## CYP93G1 Cytochrome P450 93G1 in Oryza sativa

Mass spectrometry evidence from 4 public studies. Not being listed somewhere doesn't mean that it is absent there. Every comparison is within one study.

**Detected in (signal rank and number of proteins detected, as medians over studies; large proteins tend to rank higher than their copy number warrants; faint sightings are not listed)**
• leaf; rank 2400 of 7500 (3 studies, 710 to 2600)
• shoot (Oryza sativa with Rhizoctonia solani); rank 2400 of 4300 (1 study)
• shoot; rank 2600 of 4300 (1 study)
• seed; rank 3600 of 6000 (1 study)

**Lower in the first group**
• 150 mM NaCl (12 h) vs untreated, in leaves of two-week-old hydroponically grown rice plants: 2.8× (n=3)